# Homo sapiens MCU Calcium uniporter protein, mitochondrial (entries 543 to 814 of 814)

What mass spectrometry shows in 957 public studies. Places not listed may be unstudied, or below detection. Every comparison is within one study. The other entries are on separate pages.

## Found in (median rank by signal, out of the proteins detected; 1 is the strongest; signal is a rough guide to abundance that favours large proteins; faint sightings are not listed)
- renal proximal tubular epithelial cells (Homo sapiens with BK polyomavirus) [rank 3700 of 7500 (1 study)]
- iPSC-derived neural cells [rank 3900 of 8300 (1 study)]
- JeKo-1 cells [rank 3200 of 5500 (1 study)]
- endometrium [rank 2700 of 4000 (1 study)]
- HPNE cells [rank 3000 of 4900 (1 study)]
- aortic valve [rank 2700 of 3800 (1 study)]
- THP-1 cells (Homo sapiens with Semliki Forest virus) [rank 3000 of 4900 (1 study)]
- Jurkat cells [rank 3700 of 7500 (7 studies, 3200 to 4900)]
- Ewing sarcoma xenograft tumors (Homo sapiens with Mus musculus) [rank 3200 of 5600 (1 study)]
- BT40 cells [rank 3000 of 4600 (1 study)]
- intermediate monocytes [rank 2800 of 4100 (1 study)]
- liver [rank 3100 of 5100 (9 studies, middle half 2400 to 3200)]
- lung adenocarcinoma cells [rank 3700 of 7100 (2 studies, 3600 to 3700)]
- A375 cells [rank 3700 of 7000 (6 studies, 2500 to 4200)]
- NCI-H2030 cells [rank 3300 of 5600 (2 studies, 3100 to 3500)]
- 1BR3-hTERT cells [rank 3800 of 7400 (1 study)]
- SH-SY5Y cells [rank 4000 of 8400 (9 studies, middle half 3500 to 4100)]
- HUVEC-CS cells [rank 3400 of 5900 (1 study)]
- glioblastoma cells [rank 3800 of 7200 (3 studies, 2900 to 3900)]
- HCT-15 cells [rank 3200 of 5400 (1 study)]
- luminal progenitor cells [rank 3400 of 5800 (1 study)]
- HEL92.1.7 cells [rank 3400 of 5800 (1 study)]
- cultured breast cell line [rank 3700 of 6900 (1 study)]
- mesangial cells [rank 3700 of 6800 (1 study)]
- Ramos cells [rank 3700 of 6800 (1 study)]
- sperm [rank 3700 of 6800 (2 studies, 2200 to 5300)]
- BT-549 cells [rank 3900 of 7200 (2 studies, 2700 to 5000)]
- Huh7 xenograft tumor (Homo sapiens with Mus musculus) [rank 3000 of 4400 (1 study)]
- SW480 cells [rank 3900 of 7400 (6 studies, 3000 to 5400)]
- melanoma [rank 3900 of 7300 (1 study)]
- coronary artery endothelial cells [rank 3200 of 4800 (1 study)]
- renal proximal tubular epithelial cells [rank 4000 of 7500 (1 study)]
- SEM cells [rank 4200 of 8100 (1 study)]
- KMS-34 cells [rank 3200 of 4700 (1 study)]
- OCI-AML5 cells [rank 3600 of 5900 (1 study)]
- anterior lens capsule [rank 3500 of 5500 (1 study)]
- K029A cells [rank 3800 of 6600 (1 study)]
- MM.1S cells [rank 3600 of 5900 (3 studies, 2000 to 4100)]
- KG-1 cells [rank 3700 of 6000 (1 study)]
- NCI-H1568 cells [rank 4000 of 7200 (1 study)]
- iPSC-derived astrocytes (Homo sapiens with JC polyomavirus) [rank 4200 of 7600 (1 study)]
- urothelial cells (Homo sapiens with BK polyomavirus) [rank 4300 of 7500 (1 study)]
- CD34+ hematopoietic stem/progenitor cells [rank 4200 of 7000 (1 study)]
- urothelial cells [rank 4300 of 7500 (1 study)]
- SK-MEL-2 cells [rank 4000 of 6600 (1 study)]
- SD-1 cells [rank 3800 of 5700 (1 study)]
- A2780 cells [rank 4000 of 6300 (2 studies, 3300 to 4700)]
- tumor pericytes [rank 3800 of 5600 (1 study)]
- SK-N-BE(2) cells [rank 4100 of 6600 (2 studies, 3800 to 4400)]
- HEL cells [rank 3700 of 5500 (1 study)]
- BJ-5ta cells [rank 4100 of 6400 (1 study)]
- KG-1a cells [rank 4000 of 6000 (1 study)]
- MOLT-4 cells [rank 4100 of 6100 (1 study)]
- iPSC-derived midbrain progenitor cells [rank 4300 of 6700 (1 study)]
- Mast97 cells [rank 4900 of 8700 (1 study)]
- choroid plexus organoids [rank 4200 of 6300 (1 study)]
- KBM-7 cells [rank 4700 of 7500 (1 study)]
- articular chondrocytes [rank 4600 of 7200 (1 study)]
- RC-K8 cells [rank 4900 of 7800 (1 study)]
- cancer cell lines [rank 4600 of 6900 (2 studies, 4200 to 5000)]
- WM239A cells [rank 4700 of 7200 (1 study)]
- hESC-derived organoids [rank 4700 of 7200 (1 study)]
- T-ALL cells [rank 4900 of 7500 (1 study)]
- breast [rank 4800 of 7300 (1 study)]
- DAOY cells [rank 4900 of 7000 (1 study)]
- KCNR cells [rank 5500 of 8700 (1 study)]
- Flp-In 293 cells [rank 5200 of 7700 (1 study)]
- MAST109 cells [rank 5600 of 8700 (1 study)]
- OCI-Ly1 cells [rank 5300 of 7900 (1 study)]
- LP-1 cells [rank 5700 of 8100 (1 study)]
- Merkel cell carcinoma xenograft tumor (Homo sapiens with Mus musculus) [rank 6900 of 11000 (1 study)]

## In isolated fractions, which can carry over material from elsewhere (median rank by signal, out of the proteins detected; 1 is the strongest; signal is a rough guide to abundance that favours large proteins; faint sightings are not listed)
- HCT116 cells, mitochondria [rank 200 of 2700 (1 study)]
- induced pluripotent stem cells, mitochondria-enriched membranes [rank 250 of 3300 (1 study)]
- NCI-H358 tumoroids, extracellular matrix extract [rank 270 of 2500 (1 study)]
- skeletal muscle, mitochondria-enriched fraction [rank 290 of 1100 (1 study)]
- U2OS cells, mitochondria [rank 450 of 2100 (1 study)]
- pancreatic cancer cell lines, nucleus [rank 530 of 2800 (1 study)]
- U2OS cells, mitochondria-enriched membranes [rank 640 of 3900 (1 study)]
- glioblastoma cells, mitochondria-associated membranes [rank 900 of 7500 (1 study)]
- HEK293 cells, mitochondria [rank 690 of 4200 (3 studies, 590 to 790)]
- RPE1 cells, chromatin [rank 740 of 4600 (1 study)]
- SHEP21N cells, membranes [rank 620 of 3200 (1 study)]
- K562 cells, mitochondria [rank 620 of 3100 (1 study)]
- U2OS cells, mitochondrial membranes [rank 680 of 3600 (1 study)]
- U2OS cells, chromatin [rank 650 of 3100 (1 study)]
- lung adenocarcinoma cell lines, membranes [rank 550 of 2200 (1 study)]
- SK-BR-3 cells, membranes [rank 620 of 2500 (1 study)]
- fibroblasts, mitochondria-enriched membranes [rank 690 of 3100 (1 study)]
- MOLM-13 cells, mitochondria [rank 580 of 2100 (1 study)]
- HEK293T cells, mitochondria [rank 690 of 2800 (3 studies, 440 to 700)]
- Caco-2 cells, membranes [rank 680 of 2600 (1 study)]
- fibroblasts, organelles [rank 1100 of 6700 (1 study)]
- H1299 cells, nuclear inclusions [rank 790 of 3300 (1 study)]
- foreskin fibroblasts, nucleus [rank 990 of 4500 (1 study)]
- SK-N-AS cells, plasma membrane [rank 980 of 4400 (1 study)]
- HCT116 cells, nucleus [rank 1000 of 4700 (1 study)]
- fibroblasts, organelles (Homo sapiens with Murine respirovirus) [rank 1300 of 6700 (1 study)]
- cerebral cortex, microvessels [rank 1200 of 6100 (1 study)]
- umbilical vein endothelial cells, mitochondria [rank 840 of 2900 (1 study)]
- PNT2 cells, membranes [rank 870 of 3000 (1 study)]
- SK-N-BE(2)-C cells, plasma membrane [rank 1300 of 4900 (1 study)]
- IMR-90 cells, insoluble fraction [rank 1600 of 7300 (1 study)]
- rhabdomyosarcoma cells, membranes [rank 1300 of 4500 (1 study)]
- fibroblasts, nucleus [rank 1600 of 6600 (1 study)]
- fibroblasts, nucleus (Homo sapiens with Murine respirovirus) [rank 1600 of 6600 (1 study)]

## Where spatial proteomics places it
- mitochondrion [U2OS cells, NCI-H1568 cells, NCI-H1975 cells, NCI-H2009 cells, NCI-H727 cells, Flp-In 293 cells, MRC-5 cells, fibroblasts, liver, HEK293 cells, SGBS adipocytes, THP-1 cells, iNeurons, iPSC-CMs, A549 cells]

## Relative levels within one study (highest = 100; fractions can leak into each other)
- thyroid cancer cells 100, biliary tract cancer cell lines 99, kidney cancer cell lines 97, pleura cancer cell lines 95, down to haematopoietic and lymphoid cancer cell lines 35
- SK-BR-3 cells 100, HCC70 cells 76, BT-549 cells 66, HCC1937 cells 63, down to HCC1569 cells 52
- HCC2157 cells 100, MDA-MB-231 cells 43, MDA-MB-468 cells 39, BT-549 cells 34, down to MDA-MB-453 cells 27
- Kupffer cells 100, hepatic stellate cells 78, liver sinusoidal endothelial cells 18, hepatocytes 15
- Caki-2 cells 100, A-498 cells 79, Caki-1 cells 45, ECRF24 cells 40, down to ACHN cells 31
- MM1 cells 100, EOL-1 cells 87, SIG-M5 cells 79, OCI-AML3 cells 69, down to RS4;11 cells 10
- RPMI-7951 cells 100, A375 cells 59, SH-4 cells 58, SK-MEL-1 cells 48, down to SK-MEL-3 cells 14
- TMD5 cells 100, NALM-6 cells 83, HAL-01 cells 73, COG-LL-355h cells 67, down to CCRF-CEM cells 28
- KYSE-270 cells 100, SU.86.86 cells 48, TT cells 38, COR-L24 cells 18
- MKN cells 100, NUGC cells 41
- fractions of trophectoderm stem cells: nanovesicles 100, whole 48
- CAL-33 cells 100, SK-N-AS cells 49, HEK293T cells 43, Jurkat cells 32
- stromal vascular fraction 100, adipocytes 62, white adipose tissue 50
- RPE1 cells 100, U2OS cells 88, HCT116 cells 64, HEK293T cells 44
- HuH-1 cells 100, Huh7 cells 50, PLC/PRF/5 cells 36, PH5CH hepatocytes 31, down to HLF cells 11
- NCI-H1975 cells 100, A431 cells 73, BLM cells 70, MCF7 cells 66, down to NCI-H2030 cells 41
- HPAC cells 100, Panc 10.05 cells 91, MIA PaCa-2 cells 58, PANC-1 cells 53, down to SW1990 cells 40
- HuH-1 cells 100, Huh7 cells 50, PLC/PRF/5 cells 36, PH5CH cells 30, down to HLF cells 11
- astrocytes 100, GIN28 cells 64, GIN8 cells 57, GIN31 cells 45
- astrocytes membranes 100, GIN28 cells membranes 77, GIN8 cells membranes 51, GIN31 cells membranes 38
- OVSAHO cells 100, IGROV1 cells 87, NIH:OVCAR-3 cells 64, CaOV3 cells 39, down to A2780 cells 18
- NOMO-1 cells 100, MOLM-16 cells 47, K562 cells 26

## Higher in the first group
- human 1BR3-hTERT immortalized fibroblasts | 6 Gy irradiation (48 h) vs untreated, in PBRM1 knockout cells | 1.3-fold (n=2)
- human ASC/TERT1 adipose-derived mesenchymal stem cells carrying an empty vector | osteogenic induction for 14 days vs growth medium (day 0), mock control cells | 2.9-fold (n=3)
- differentiated epithelial cells of human colon organoids grown in vitro vs stem cells of human colon organoids grown in vitro | differentiated cells vs stem cells | 1.7-fold (n=3)
- 10-week cortical organoids differentiated from human induced pluripotent stem cells vs human induced pluripotent stem cells (UCLiOO017-A-1 line) | cortical organoids (BrainPhys medium) vs undifferentiated iPSCs | 2.7-fold (n=3)
- human neocortex-derived neuroepithelial stem cell cultures | 30 days of differentiation vs undifferentiated stem cells | 2-fold (n=3)
- human neocortex-derived neuroepithelial stem cell cultures | 60 days of differentiation vs undifferentiated stem cells | 3.8-fold (n=3)
- human neocortex-derived neuroepithelial stem cell cultures | 90 days of differentiation vs undifferentiated stem cells | 4.2-fold (n=3)
- human neocortex-derived neuroepithelial stem cell cultures | 120 days of differentiation vs undifferentiated stem cells | 5.2-fold (n=2)
- esophageal biopsies from humans | Barrett's esophagus vs normal esophagus | 3.5-fold (n=5)
- human HEK293 cells | MFN2-FLAG re-expression vs MFN2 knockout | 1.9-fold (n=5)
- human HEK293 wild-type cells | hypoxia (1% O2, 1 week) vs normoxia (21% O2) | 1.6-fold (n=3)
- 3D spheroids of primary human hepatocytes | serum-free substitute vs fetal bovine serum at seeding, 1 week culture | 1.6-fold (n=4)
- 3D spheroids of primary human hepatocytes | serum-free substitute vs fetal bovine serum at seeding, 2 weeks culture | 1.6-fold (n=4)
- human HL-60 acute myeloid leukemia cells | venetoclax-azacitidine resistant subline vs parental | 2.1-fold (n=4)
- NP-40-insoluble fraction of human IMR90 lung fibroblasts | replicative senescent vs proliferative | 1.7-fold (n=4)
- NP-40-insoluble fraction of human IMR90 lung fibroblasts | replicative senescent vs proliferative, both ATP-supplemented | 1.8-fold (n=4)
- proliferative early-passage human IMR90 lung fibroblasts | Inflachromene (5 days) vs untreated | 1.5-fold (n=3)
- human iPSC-derived cardiomyocytes | day 60 vs day 5 of maturation, cTnC D65A mutant | 5.9-fold (n=3)
- human Ff-I01 iPSCs differentiated into hepatocyte-like cells in 2D culture | day 17 of differentiation vs day 0 iPSCs | 1.7-fold (n=2)
- human Ff-I01 iPSCs differentiated into hepatocyte-like cells in 2D culture | day 21 of differentiation vs day 0 iPSCs | 2.1-fold (n=3)
- human jejunal enteroids derived from adult stem cells | basal-out suspension culture vs Matrigel culture, both in differentiation medium for 6 days | 2.6-fold (n=4)
- human jejunal enteroids derived from adult stem cells | apical-out suspension culture vs Matrigel culture, both in differentiation medium for 6 days | 2.1-fold (n=4)
- immortalized human KM155C25 skeletal muscle satellite cells | differentiation day 1 (24 h) vs proliferating myoblasts (day -1) | 1.4-fold (n=3)
- immortalized human KM155C25 skeletal muscle satellite cells | differentiation day 2 (48 h) vs proliferating myoblasts (day -1) | 1.6-fold (n=3)
- immortalized human KM155C25 skeletal muscle satellite cells | differentiation day 3 (72 h) vs proliferating myoblasts (day -1) | 2-fold (n=3)
- immortalized human KM155C25 skeletal muscle satellite cells | differentiation day 4 (96 h) vs proliferating myoblasts (day -1) | 2.3-fold (n=3)
- liver tissue from patients with hepatocellular carcinoma | hepatocellular carcinoma tumor vs adjacent non-tumor tissue | 2.3-fold (n=124)
- immune cell-depleted cell pellets (tumor, hepatocyte and stromal cells) from liver tissue of patients with hepatocellular carcinoma | hepatocellular carcinoma tumor vs adjacent non-tumorous liver | 2.7-fold (n=29)
- formalin-fixed paraffin-embedded non-small cell lung cancer tissue | lung adenocarcinoma vs squamous cell carcinoma | 1.7-fold (n=14)
- human MCF7 breast cancer cells | tamoxifen-resistant (TAMR) vs parental, both serum-starved and unstimulated | 1.7-fold (n=3)
- human MCF7 breast cancer cells | tamoxifen-resistant (TAMR) cells with 4-hydroxytamoxifen vs parental cells in normal medium | 1.6-fold (n=3)
- human MDA-MB-231 breast cancer cells | palbociclib (7 days) vs DMSO, in serum-containing medium | 1.7-fold (n=2)
- human MDA-MB-231 breast cancer cells | palbociclib (7 days) vs DMSO, serum-free medium for the last 24 h | 1.6-fold (n=3)
- human MHH-ES-1 Ewing sarcoma cells with doxycycline-inducible EWSR1-FLI1 shRNA | doxycycline-induced EWSR1-FLI1 knockdown vs untreated | 2-fold (n=3)
- human MO3.13 oligodendroglial cell line | PMA (96 h) vs untreated | 3.2-fold (n=3)
- human MO3.13 oligodendroglial cell line | PMA vs untreated | 2.2-fold (n=3)
- human MOLM-14 acute myeloid leukemia cells | 100 nM crenolanib vs DMSO control | 1.5-fold (n=3)
- human MOLM-14 acute myeloid leukemia cells | crenolanib plus HPI-1 combination vs DMSO control | 1.5-fold (n=3)
- monocyte-derived myeloid cells from healthy human blood donors | CAF-induced MDSC vs immature dendritic cells | 2.5-fold (n=3)
- primary human myotubes differentiated in culture from skeletal muscle myoblasts in serum-free medium | IGF1 supplementation vs none, day 10 of differentiation | 1.5-fold (n=4)
- primary human myotubes differentiated in culture from skeletal muscle myoblasts in serum-free medium | day 10 vs day 1 of differentiation, with IGF1 | 2.1-fold (n=4)
- human OCI-AML3 acute myeloid leukemia cells with doxycycline-induced sgRNA expression | ALAS1 sgRNA vs scrambled sgRNA, 6 days after doxycycline | 1.5-fold (n=4)
- formalin-fixed paraffin-embedded pancreas tissue from people | pancreatic ductal adenocarcinoma vs normal | 4.6-fold (n=9)
- pancreatic cells differentiated in vitro from human embryonic stem cell line HUES8 | day 59 duct-like organoids vs day 13 pancreatic progenitors | 1.8-fold (n=3)
- human PaTu-8902 pancreatic cancer cells | 500 nM brequinar (7 days) vs DMSO | 1.5-fold (n=3)
- human PaTu-8902 pancreatic cancer cells | 5 uM brequinar (7 days) vs DMSO | 1.4-fold (n=3)
- laser-microdissected cells from formalin-fixed prostate tissue of a patient with signet ring cell carcinoma | signet ring carcinoma cells vs non-cancerous epithelial cells | 2-fold (n=3)
- human ReNcell neural stem cells differentiated into neurons | day 18 vs day 0 of neuronal induction, 3D culture | 2-fold (n=2)
- human RPE1 cells arrested in G1 with palbociclib | palbociclib 6 days vs 2 days | 1.4-fold (n=3)
- in vitro differentiated human SGBS adipocytes | 10 µM TBBPA vs DMSO (8 days) | 1.6-fold (n=4)
- human SH-SY5Y neuroblastoma cells | differentiated vs undifferentiated, wild type | 1.6-fold (n=3)
- human SH-SY5Y neuroblastoma cells | differentiation for 10 days vs undifferentiated, wild type | 1.5-fold (n=3)
- sonicate fluid from arthroplasty components removed at revision surgery from people | periprosthetic joint infection vs non-infectious arthroplasty failure | 1.8-fold (n=24)
- human SW1222 colorectal cancer cells | hypoxia vs normoxia, both at pH 6.4 | 1.8-fold (n=3)
- human SW620 colorectal adenocarcinoma cells vs human SW480 colorectal adenocarcinoma cells | SW620 vs SW480 cells | 2-fold (n=3)
- human THP-1 cells | Semliki Forest virus infection vs mock | 1.8-fold (n=4)
- PMA-differentiated human THP-1 macrophages | MVA infection (12 h) vs mock-infected (12 h) | 1.3-fold (n=2)
- PMA-differentiated human THP-1 macrophages vs human THP-1 cells | PMA-differentiated M0 macrophages vs undifferentiated THP-1 monocytes | 3.1-fold (n=3)
- human U251 glioblastoma cells under continuous temozolomide treatment | temozolomide for 3 days vs untreated | 1.6-fold (n=5)
- human U251 glioblastoma cells under continuous temozolomide treatment | temozolomide for 6 days vs untreated | 2-fold (n=5)
- human U251 glioblastoma cells under continuous temozolomide treatment | temozolomide for 10 days vs untreated | 1.6-fold (n=5)
- human UM-Chor1 chordoma cells expressing Cas9 | TBXT-inhibiting DARPin D4 vs control DARPin E3_5, both with non-targeting sgRNA | 1.5-fold (n=3)
- human UM-Chor1 chordoma cells expressing Cas9 | TBXT-inhibiting DARPin D4 vs control DARPin E3_5, both with IGFBP3 knockout | 1.5-fold (n=3)

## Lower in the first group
- human 22Rv1 prostate cancer cells vs human RWPE-1 benign prostate epithelial cells | 22Rv1 prostate cancer cells vs benign RWPE-1 cells, both in MEM | 3.9-fold (n=3)
- human A1847 ovarian cancer cells | thalidomide-degrader-resistant vs parental | 1.8-fold (n=4)
- primary B cells isolated from human peripheral blood and cultured | EBV infection (2 days) vs uninfected | 1.6-fold (n=3)
- primary B cells isolated from human peripheral blood and cultured | EBV infection (4 days) vs uninfected | 1.5-fold (n=3)
- primary B cells isolated from human peripheral blood and cultured | EBV infection (7 days) vs uninfected | 1.4-fold (n=3)
- engineered cardiac microtissues from human embryonic stem cell-derived cardiomyocytes and fibroblasts | hESC-macrophage engraftment vs no macrophages, day 3 | 2.4-fold (n=7)
- human cerebral organoids derived from stem cells | day 25 vs day 0 of differentiation | 1.5-fold (n=4)
- human cerebral organoids derived from stem cells | day 43 vs day 0 of differentiation | 1.9-fold (n=4)
- human cerebral organoids derived from stem cells | day 70 vs day 0 of differentiation | 2.2-fold (n=4)
- human cerebral organoids derived from stem cells | day 120 vs day 0 of differentiation | 2.1-fold (n=4)
- primary chronic lymphocytic leukemia B cells from peripheral blood of patients, cultured ex vivo | 48 h after BCR stimulation vs before stimulation | 1.8-fold (n=6)
- primary chronic lymphocytic leukemia B cells from peripheral blood of patients, cultured ex vivo | 96 h after BCR stimulation vs before stimulation | 1.6-fold (n=6)
- extracellular vesicles isolated from the interstitium of human colon tissue | colon tumour vs non-tumour mucosa | 1.9-fold (n=10)
- embryoid bodies differentiated from human hi12 iPSCs vs human hi12 induced pluripotent stem cells | embryoid bodies vs iPSCs | 1.5-fold (n=3)
- human HCT116 colorectal carcinoma cells | auranofin vs untreated control | quantified only in control (n=3)
- human HEK293 cells | MFN2 knockout vs wild type | 1.8-fold (n=5)
- human HT-29 colorectal adenocarcinoma cells | 25 µM mitragynine (24 h) vs DMSO vehicle | 1.9-fold (n=5)
- human HT-29 colorectal adenocarcinoma cells | 50 µM mitragynine (24 h) vs DMSO vehicle | 1.5-fold (n=5)
- human LNCaP prostate cancer cells vs human RWPE-1 benign prostate epithelial cells | LNCaP prostate cancer cells vs benign RWPE-1 cells, both in MEM | 3.6-fold (n=3)
- early-stage non-small cell lung cancer tumours | squamous cell carcinoma vs adenocarcinoma | 1.3-fold (n=32)
- early-stage non-small cell lung cancer tumours | large cell neuroendocrine carcinoma vs adenocarcinoma | 1.5-fold (n=10)
- human MDA-MB-231 triple-negative breast cancer cells | TR-57 (150 nM, 48 h) vs DMSO vehicle | 2.4-fold (n=11)
- human PC3 prostate cancer cells vs human RWPE-1 benign prostate epithelial cells | PC3 prostate cancer cells vs benign RWPE-1 cells, both in MEM | 4.5-fold (n=3)
- single human PC3 prostate cancer cells | cisplatin-induced drug-resistant cells vs parental | 1.6-fold (n=72)
- human RD embryonal rhabdomyosarcoma cells | STAU1 knockdown vs control | 1.8-fold (n=3)
- human induced pluripotent stem cell-derived retinal pigment epithelium monolayers | 48 h after enzymatic dissociation vs undissociated monolayer | 1.4-fold (n=3)
- sputum of adults and adolescents | primary ciliary dyskinesia vs cystic fibrosis before therapy | 1.8-fold (n=29)
- PMA-differentiated human THP-1 macrophages | M2-like polarization (IL-4 + IL-13) vs M0 macrophages | 1.5-fold (n=3)

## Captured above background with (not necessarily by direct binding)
- anti-HA pull-downs from human A549 cells constitutively expressing HA-tagged proteins | HA-ATL3 pull-down vs HA tag alone, mock-infected | quantified only in ATL3 mock (n=4)
- anti-FLAG pull-downs from human AC16 cardiomyocytes | FLAG-PLIN5 pull-down vs FLAG-β-Gal pull-down | quantified only in PLIN5 wt IP (n=3)
- anti-FLAG pull-downs from human BT-12 atypical teratoid rhabdoid tumor cells | 3xFLAG-AMBRA1 pull-down vs 3xFLAG alone | quantified only in BT12 AMBRA1 (n=5)
- anti-FLAG pull-downs from human cultured cells | COX4-Flag pull-down vs COA7 knockout control | 2.2-fold (n=3)
- anti-FLAG pull-downs from human cultured cells | TMEM126A-Flag pull-down vs wild-type control, digitonin | 2.5-fold (n=3)
- neutravidin pull-downs of clicked probe-labeled proteins from human epithelial cancer cells | x-alk-TA probe with UV vs without UV | 2.4-fold (n=4)
- anti-FLAG pull-downs from human HaCaT keratinocytes expressing FLAG-tagged dengue virus envelope protein | wild-type envelope pull-down vs control pull-down | 8.5-fold (n=3)
- anti-FLAG pull-downs from human HaCaT keratinocytes expressing FLAG-tagged dengue virus envelope protein | E273T envelope pull-down vs control pull-down | 8.5-fold (n=3)
- Sec61b pull-downs from human HEK293 cells | wild-type Sec61b pull-down vs control pull-down | quantified only in Sec61b WT (n=2)
- Sec61b pull-downs from human HEK293 cells | wild-type Sec61b pull-down with ER stress-inducing drug vs control pull-down | quantified only in Sec61b WT + drug (n=2)
- GFP-Trap pull-downs from human HEK-293 T-REx Flp-In cells | GFP-METTL9 pull-down vs GFP alone | quantified only in GFP-METTL9 (n=3)
- anti-FLAG pull-downs from human HEK293 cells | FLAG-SFXN4 pull-down vs control pull-down | 37-fold (n=3)
- anti-FLAG pull-downs from human HEK293 cells | COX4-FLAG pull-down vs untagged control | 4.4-fold (n=3)
- anti-FLAG pull-downs of mitochondria from human HEK293 Flp-In T-REx cells | FLAG-TOM20 pull-down vs control pull-down | 5.6-fold (n=4)
- anti-FLAG pull-downs from human HEK293 cells | PKA C alpha W197R pull-down vs negative control | quantified only in PKA Ca W197R (n=2)
- anti-FLAG pull-downs from human HEK293T cells | COA1-FLAG pull-down vs parental cells without FLAG, Triton X-100 solubilisation | 3-fold (n=3)
- anti-FLAG pull-downs from human HEK293T cells | MCU-Flag pull-down vs control pull-down | 13-fold (n=2)
- anti-His pull-downs from human HEK293T Flp-In T-REx cells after DSP cross-linking and digitonin lysis | AFG3L2-His pull-down vs cells without His-tagged bait | 7.4-fold (n=4)
- anti-His pull-downs from human HEK293T Flp-In T-REx cells after DSP cross-linking and digitonin lysis | AFG3L2 E408Q-His pull-down vs cells without His-tagged bait | 4.5-fold (n=4)
- anti-FLAG pull-downs from human HKE3 colon cancer cells | FLAG-BAD pull-down vs empty vector pull-down | 7.7-fold (n=6)
- anti-FLAG pull-downs from human Huh7 cells expressing FLAG-tagged dengue virus envelope protein | wild-type envelope pull-down vs control pull-down | 8.8-fold (n=3)
- anti-FLAG pull-downs from human MDA-MB-231 cells | Flag-UBL3 pull-down vs Flag-UBL3 C113/114A mutant pull-down | 4.9-fold (n=3)
- human Group 3 medulloblastoma cells | NDP52 IP vs control IP, both irradiated | 2.8-fold (n=3)
- streptavidin pull-downs of biotinylated proteins from human MRC-5/hTERT lung fibroblasts expressing TurboID fusions | STAT1-TurboID vs TurboID-GFP, both with IFN-α2 for 120 min | 2.3-fold (n=3)
- StcE E447D mucin pull-downs from human OVCAR-3 ovarian cancer cell lysate vs human OVCAR-3 ovarian cancer cell lysate | StcE E447D pull-down vs unenriched lysate | 24-fold (n=3)

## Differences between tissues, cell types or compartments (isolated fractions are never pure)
- Homo sapiens | embryonal carcinoma cells vs foreskin fibroblasts | 2.8-fold lower (n=3)
- extracellular vesicles isolated by density gradient from postmortem brain tissue of individuals with Alzheimer's disease | density fraction 7 (mitochondria-enriched EVs) vs fraction 4 (endo-lysosomal-enriched EVs) | 9.9-fold higher (n=8)
- extracellular vesicles isolated by density gradient from postmortem brain tissue of individuals with Alzheimer's disease | density fraction 8 vs fraction 1 | 23-fold higher (n=5)
- Homo sapiens CD4+ T cells | membrane/organelle fraction vs cytosol, resting cells | 4.6-fold higher (n=3)
- cortical brain tissue of healthy adult humans | isolated cerebral vessels vs bulk cortical tissue | 2.5-fold higher (n=4)
- Homo sapiens | cultured fibroblasts vs cultured keratinocytes | 3.3-fold lower (n=5)
- laser-capture microdissected formalin-fixed lung tissue from humans | epithelium overlying fibroblastic foci vs IPF alveoli | 1.6-fold higher (n=11)
- laser-microdissected epithelial cells from human fallopian tube lesions and high-grade serous carcinoma | FOXJ1-positive vs FOXJ1-negative epithelium | 2.3-fold higher (n=25)
- Homo sapiens | fibroblasts vs embryonic stem cells | 1.7-fold lower (n=3)
- laser-capture microdissected formalin-fixed lung tissue from humans | fibroblastic foci vs IPF alveoli | 2.5-fold lower (n=12)
- Homo sapiens foreskin fibroblasts | nuclear vs cytoplasmic fraction, mock-infected | 3.1-fold higher (n=3)
- Homo sapiens | hepatic stellate cells vs hepatocytes | 5.6-fold higher (n=3)
- Homo sapiens | HT-29 cells vs iPSCs | 1.6-fold lower (n=3)
- Homo sapiens | KURAMOCHI vs OVSAHO cells | 4.3-fold lower (n=6)
- Homo sapiens | KURAMOCHI vs NIHOVCAR3 cells | 2.7-fold lower (n=6)
- Homo sapiens | KURAMOCHI vs CAOV3 cells | 1.7-fold lower (n=6)
- human heart tissue biopsies from patients undergoing mitral valve surgery | left atrium vs left ventricle | 2.2-fold higher (n=3)
- Homo sapiens | hSYN1::dTomato+ neurons vs SOX2::EGFP+ progenitors at day 60 | 1.4-fold higher (n=3)
- Homo sapiens | hSYN1::dTomato+ neurons vs SOX2::EGFP+ progenitors at day 90 | 1.4-fold higher (n=3)
- Homo sapiens | ductal organoids vs exocrine tissue | 17-fold higher (n=2)
- Homo sapiens | stroma vs tumor epithelium | 3-fold lower (n=15)
- Homo sapiens | RKO cells vs iPSCs | 1.4-fold lower (n=3)
- Homo sapiens skeletal muscle | type II vs type I fibers, before training | 1.8-fold lower (n=12)
- Homo sapiens skeletal muscle fibers | fast-twitch vs slow-twitch fibers, before training | 2.3-fold lower (n=5)
- Homo sapiens | fibroblast-like synoviocytes vs mesenchymal stromal cells | 2-fold higher (n=5)
- Homo sapiens | type 2 vs type 1 fibres, before training | 1.9-fold lower (n=4)
- Homo sapiens | whole adipose tissue vs stromal vascular fraction | 2-fold lower (n=7)
- laser-microdissected formalin-fixed post-mortem human brain tissue | white matter vs cortex in control brain | 4.1-fold lower (n=3)